## OBAP2C – Oil body-associated protein 2C, Arabidopsis thaliana [Q9C7N3]

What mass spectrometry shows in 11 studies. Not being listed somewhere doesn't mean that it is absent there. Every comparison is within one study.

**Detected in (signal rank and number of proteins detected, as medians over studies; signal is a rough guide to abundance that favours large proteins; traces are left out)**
• seed [#160 of 1400 (3 studies, 160 to 310)]
• dry seed [#300 of 2800 (1 study)]
• seedling [#1800 of 4400 (6 studies, 1400 to 4200)]

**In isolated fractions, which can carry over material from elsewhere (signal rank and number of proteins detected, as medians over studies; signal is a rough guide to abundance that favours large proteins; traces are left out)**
• seed, monosomes [#460 of 6300 (1 study)]
• seed, polysomes [#500 of 5300 (1 study)]

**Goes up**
• Cvi-0 vs Col-0, imbibed seeds, monosomal fraction, in seeds of Arabidopsis thaliana accession Cvi-0 vs seeds of Arabidopsis thaliana accession Col-0: 9.3× (n=3)
• Cvi-0 vs Col-0, imbibed seeds, polysomal fraction, in seeds of Arabidopsis thaliana accession Cvi-0 vs seeds of Arabidopsis thaliana accession Col-0: 3.1× (n=3)
• lon1-1 mutant vs wild type Col-0, in 8-day-old dark-grown seedlings of Arabidopsis thaliana: 2.1× (n=3)

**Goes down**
• 48 h vs 26 h after imbibition, in seeds of Arabidopsis thaliana Col-0: 2.4× (n=3)
• imbibed (48 h) vs after-ripened seeds, monosomal fraction, in seeds of Arabidopsis thaliana accession Col-0: 5.6× (n=3)
• imbibed (48 h) vs freshly harvested seeds, polysomal fraction, in seeds of Arabidopsis thaliana accession Col-0: 4.3× (n=3)
• 48 h white light vs 0 h (etiolated), in whole seedlings of Arabidopsis thaliana Col-0 grown 3 days in the dark: 1.7× (n=3)
• 72 h white light vs 0 h (etiolated), in whole seedlings of Arabidopsis thaliana Col-0 grown 3 days in the dark: 2.4× (n=3)
• 96 h white light vs 0 h (etiolated), in whole seedlings of Arabidopsis thaliana Col-0 grown 3 days in the dark: 3.2× (n=3)
• heterozygous uS10c deletion vs wild type, in 3-day-old Arabidopsis thaliana seedlings: 2.9× (n=3)